## Macaca fascicularis EGM_03468 – Cullin-associated and neddylation-dissociated protein 1

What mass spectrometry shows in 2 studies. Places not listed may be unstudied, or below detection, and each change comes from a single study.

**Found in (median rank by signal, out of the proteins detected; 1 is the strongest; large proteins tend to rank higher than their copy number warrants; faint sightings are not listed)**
spinal cord: rank 140 of 5200 (1 study)
cerebral cortex: rank 160 of 5300 (1 study)
liver: rank 1200 of 4300 (1 study)